promL Prominin-like protein, Drosophila melanogaster

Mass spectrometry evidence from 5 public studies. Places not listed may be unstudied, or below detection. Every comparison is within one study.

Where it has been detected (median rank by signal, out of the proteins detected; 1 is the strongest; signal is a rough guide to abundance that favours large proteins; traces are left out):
* testis; #770 of 5700 (1 study)
* S2R+ cells; #2000 of 4200 (1 study)
* head; #2900 of 5800 (2 studies, 2300 to 3600)
* prepupa; #3900 of 6900 (1 study)

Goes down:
* Drosophila S2R+ cells | Fl(2)d knockdown vs lacZ control knockdown | 1.5-fold (n=4)